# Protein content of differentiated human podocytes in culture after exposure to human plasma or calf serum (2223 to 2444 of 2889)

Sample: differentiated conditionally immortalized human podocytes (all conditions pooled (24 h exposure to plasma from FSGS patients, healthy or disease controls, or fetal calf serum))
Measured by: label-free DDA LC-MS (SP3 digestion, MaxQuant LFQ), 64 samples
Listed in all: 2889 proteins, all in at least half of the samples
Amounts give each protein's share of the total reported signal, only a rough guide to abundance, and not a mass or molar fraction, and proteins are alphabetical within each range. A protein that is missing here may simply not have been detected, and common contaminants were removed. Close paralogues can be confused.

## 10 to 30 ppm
gene_name,protein_name
AAK1,AP2-associated protein kinase 1
AASDHPPT,L-aminoadipate-semialdehyde dehydrogenase-phosphopantetheinyl transferase
ABCB7,"Iron-sulfur clusters transporter ABCB7, mitochondrial"
ABCC1,Multidrug resistance-associated protein 1
ABCF3,ATP-binding cassette sub-family F member 3
ABHD11,sn-1-specific diacylglycerol lipase ABHD11
AFDN,Afadin
AHCTF1,Protein ELYS
AKAP8,A-kinase anchor protein 8
AKAP8L,A-kinase anchor protein 8-like
ALDH6A1,"Methylmalonate-semialdehyde/malonate-semialdehyde dehydrogenase [acylating], mitochondrial"
AP3M1,AP-3 complex subunit mu-1
ARFGEF2,Brefeldin A-inhibited guanine nucleotide-exchange protein 2
ARHGAP17,Rho GTPase-activating protein 17
ARHGAP18,Rho GTPase-activating protein 18
ARIH1,E3 ubiquitin-protein ligase ARIH1
ARMC10,Armadillo repeat-containing protein 10
ASCC1,Activating signal cointegrator 1 complex subunit 1
ATP5PD,"ATP synthase peripheral stalk subunit d, mitochondrial"
ATP6,ATP synthase subunit a
BAG5,BAG family molecular chaperone regulator 5
BAIAP2,BAR/IMD domain-containing adapter protein 2
BASP1,Brain acid soluble protein 1
BAZ1B,Tyrosine-protein kinase BAZ1B
BCCIP,BRCA2 and CDKN1A-interacting protein
BOP1,Ribosome biogenesis protein BOP1
CAPN3,Calpain-3
CARMIL1,F-actin-uncapping protein LRRC16A
CAVIN2,Caveolae-associated protein 2
CCDC22,Coiled-coil domain-containing protein 22
CCDC86,Coiled-coil domain-containing protein 86
CCDC9,Coiled-coil domain-containing protein 9
CDC16,Cell division cycle protein 16 homolog
CDH2,Cadherin-2
CDK6,Cyclin-dependent kinase 6
CLASP1,CLIP-associating protein 1
CLPX,"ATP-dependent clpX-like chaperone, mitochondrial"
COL7A1,Collagen alpha-1(VII) chain
COPS7A,COP9 signalosome complex subunit 7a
CORO1A,Coronin-1A
CPQ,Carboxypeptidase Q
CRAT,Carnitine O-acetyltransferase
CRK,Adapter molecule crk
CRNKL1,Crooked neck-like protein 1
CTPS2,CTP synthase 2
CTTNBP2NL,CTTNBP2 N-terminal-like protein
CYBRD1,Plasma membrane ascorbate-dependent reductase CYBRD1
CYP2S1,Cytochrome P450 2S1
DBN1,Drebrin
DCUN1D1,DCN1-like protein 1
DDX47,Probable ATP-dependent RNA helicase DDX47
DECR2,"Peroxisomal 2,4-dienoyl-CoA reductase [(3E)-enoyl-CoA-producing]"
DENND10,DENN domain-containing protein 10
DHRS7B,Dehydrogenase/reductase SDR family member 7B
DLGAP5,Disks large-associated protein 5
DNAJB2,DnaJ homolog subfamily B member 2
DNAJB4,DnaJ homolog subfamily B member 4
EHHADH,Peroxisomal bifunctional enzyme
EIF2B3,Translation initiation factor eIF2B subunit gamma
EIF4G3,Eukaryotic translation initiation factor 4 gamma 3
ELMOD2,ELMO domain-containing protein 2
ELOVL1,Very long chain fatty acid elongase 1
EML2,Echinoderm microtubule-associated protein-like 2
EXOC3,Exocyst complex component 3
EXOC7,Exocyst complex component 7
EXOSC2,Exosome complex component RRP4
EXOSC4,Exosome complex component RRP41
EXOSC8,Exosome complex component RRP43
FAM107B,Protein FAM107B
FNDC3A,Fibronectin type-III domain-containing protein 3A
GAK,Cyclin-G-associated kinase
GCLC,Glutamate--cysteine ligase catalytic subunit
GET4,Golgi to ER traffic protein 4 homolog
GOLGA5,Golgin subfamily A member 5
GPRC5A,Retinoic acid-induced protein 3
GSK3A,Glycogen synthase kinase-3 alpha
GSK3B,Glycogen synthase kinase-3 beta
GSTM3,Glutathione S-transferase Mu 3
GSTZ1,Maleylacetoacetate isomerase
HACL1,2-hydroxyacyl-CoA lyase 1
HECTD1,E3 ubiquitin-protein ligase HECTD1
HEXA,Beta-hexosaminidase subunit alpha
HMOX2,Heme oxygenase 2
IKBKB,Inhibitor of nuclear factor kappa-B kinase subunit beta
ILVBL,2-hydroxyacyl-CoA lyase 2
IRF2BPL,Probable E3 ubiquitin-protein ligase IRF2BPL
ITGB5,Integrin beta-5
KANK2,KN motif and ankyrin repeat domain-containing protein 2
KIF13B,Kinesin-like protein KIF13B
KIF23,Kinesin-like protein KIF23
KIFC1,Kinesin-like protein KIFC1
KLC2,Kinesin light chain 2
LANCL1,Glutathione S-transferase LANCL1
LEMD3,Inner nuclear membrane protein Man1
LRBA,Lipopolysaccharide-responsive and beige-like anchor protein
LZTFL1,Leucine zipper transcription factor-like protein 1
MAD2L1,Mitotic spindle assembly checkpoint protein MAD2A
MAIP1,"m-AAA protease-interacting protein 1, mitochondrial"
MAN2B1,Lysosomal alpha-mannosidase
MARK2,Serine/threonine-protein kinase MARK2
MCMBP,Mini-chromosome maintenance complex-binding protein
MGLL,Monoglyceride lipase
MICALL1,MICAL-like protein 1
MINPP1,Multiple inositol polyphosphate phosphatase 1
MORF4L1,Mortality factor 4-like protein 1
MRPL21,Large ribosomal subunit protein bL21m
MRPL24,Large ribosomal subunit protein uL24m
MRPL3,Large ribosomal subunit protein uL3m
MRPL38,Large ribosomal subunit protein mL38
MRPL4,Large ribosomal subunit protein uL4m
MRPL41,Large ribosomal subunit protein mL41
MRPS25,Small ribosomal subunit protein mS25
MRPS28,Small ribosomal subunit protein bS1m
MRPS31,Small ribosomal subunit protein mS31
MRPS33,Small ribosomal subunit protein mS33
MTX1,Metaxin-1
MYO9B,Unconventional myosin-IXb
NAGLU,Alpha-N-acetylglucosaminidase
NDC80,Kinetochore protein NDC80 homolog
NELFB,Negative elongation factor B
NLE1,Notchless protein homolog 1
NOL6,Nucleolar protein 6
NRAS,GTPase NRas
NRBP1,Nuclear receptor-binding protein
NT5C2,Cytosolic purine 5'-nucleotidase
NUDT9,"ADP-ribose pyrophosphatase, mitochondrial"
NUFIP2,FMR1-interacting protein NUFIP2
NUP107,Nuclear pore complex protein Nup107
NUP58,Nucleoporin p58/p45
NXF1,Nuclear RNA export factor 1
OSBPL11,Oxysterol-binding protein-related protein 11
OSBPL9,Oxysterol-binding protein-related protein 9
OXR1,Oxidation resistance protein 1
PACS1,Phosphofurin acidic cluster sorting protein 1
PAK1,Serine/threonine-protein kinase PAK 1
PANK4,4'-phosphopantetheine phosphatase
PAPOLA,Poly(A) polymerase alpha
PARP9,Protein mono-ADP-ribosyltransferase PARP9
PDE12,"2',5'-phosphodiesterase 12"
PDPR,"Pyruvate dehydrogenase phosphatase regulatory subunit, mitochondrial"
PGM2L1,"Glucose 1,6-bisphosphate synthase"
PHF6,PHD finger protein 6
PIGK,GPI-anchor transamidase
PIGU,GPI-anchor transamidase component PIGU
PLCB4,"1-phosphatidylinositol 4,5-bisphosphate phosphodiesterase beta-4"
PLEKHA2,Pleckstrin homology domain-containing family A member 2
PNO1,RNA-binding protein PNO1
POR,NADPH--cytochrome P450 reductase
PPP2R5E,Serine/threonine-protein phosphatase 2A 56 kDa regulatory subunit epsilon isoform
PPP4R3A,Serine/threonine-protein phosphatase 4 regulatory subunit 3A
PRDX3,"Thioredoxin-dependent peroxide reductase, mitochondrial"
PRKCD,Protein kinase C delta type
PRKCI,Protein kinase C iota type
PRP4K,Serine/threonine-protein kinase PRP4 homolog
PSAP,Prosaposin
PTK2,Focal adhesion kinase 1
PTPN12,Tyrosine-protein phosphatase non-receptor type 12
PTPN23,Tyrosine-protein phosphatase non-receptor type 23
PUM3,Pumilio homolog 3
PURA,Transcriptional activator protein Pur-alpha
QNG1,Queuosine 5'-phosphate N-glycosylase/hydrolase
RAB11FIP5,Rab11 family-interacting protein 5
RNF40,E3 ubiquitin-protein ligase BRE1B
RP2,Protein XRP2
RPS6KA3,Ribosomal protein S6 kinase alpha-3
RRAGA/RRAGB,Ras-related GTP-binding protein A
RRM2B,Ribonucleoside-diphosphate reductase subunit M2 B
RTF1,RNA polymerase-associated protein RTF1 homolog
SACS,Sacsin
SDCBP,Syntenin-1
SERINC1,Serine incorporator 1
SH3BP4,SH3 domain-binding protein 4
SLC12A4/SLC12A5,Solute carrier family 12 member 4
SLC1A4,Neutral amino acid transporter A
SLC39A10,Zinc transporter ZIP10
SLC44A2,Choline transporter-like protein
SMARCB1,SWI/SNF-related matrix-associated actin-dependent regulator of chromatin subfamily B member 1
SMARCC1,SWI/SNF complex subunit SMARCC1
SNAPIN,SNARE-associated protein Snapin
SNX27,Sorting nexin-27
SORD,Sorbitol dehydrogenase
SRR,Serine racemase
SRSF11,Serine/arginine-rich splicing factor 11
STAM2,Signal transducing adapter molecule 2
STX6,Syntaxin-6
SUGP2,SURP and G-patch domain-containing protein 2
SUN2,SUN domain-containing protein 2
SYMPK,Symplekin
SYPL1,Synaptophysin like 1
TATDN1,Deoxyribonuclease TATDN1
TGFB1I1,Transforming growth factor beta-1-induced transcript 1 protein
TGFB2,Transforming growth factor beta-2 proprotein
THOC1,THO complex subunit 1
THOC2,THO complex subunit 2
TKFC,Triokinase/FMN cyclase
TMTC3,Protein O-mannosyl-transferase TMTC3
TNFAIP2,Tumor necrosis factor alpha-induced protein 2
TNIP1,TNFAIP3-interacting protein 1
TOR1A,Torsin-1A
TPMT,Thiopurine S-methyltransferase
TPP1,Tripeptidyl-peptidase 1
TRAM2,Translocating chain-associated membrane protein 2
TRIM3,Tripartite motif-containing protein 3
TRIR,Telomerase RNA component interacting RNase
TRMT1,tRNA (guanine(26)-N(2))-dimethyltransferase
UBE3A,Ubiquitin-protein ligase E3A
UBFD1,Ubiquitin domain-containing protein UBFD1
UBL4A,Ubiquitin-like protein 4A
UFSP2,Ufm1-specific protease 2
USP39,Ubiquitin carboxyl-terminal hydrolase 39
USP47,Ubiquitin carboxyl-terminal hydrolase 47
UXS1,UDP-glucuronic acid decarboxylase 1
VKORC1L1,Vitamin K epoxide reductase complex subunit 1-like protein 1
VPS13C,Intermembrane lipid transfer protein VPS13C
VRK1,Serine/threonine-protein kinase VRK1
WASH3P/WASH2P,Putative WAS protein family homolog 3
WASHC5,WASH complex subunit 5
WDFY1,WD repeat and FYVE domain-containing protein 1
WDR36,WD repeat-containing protein 36
WDR77,Methylosome protein WDR77
WFS1,Wolframin
ZC3H14,Zinc finger CCCH domain-containing protein 14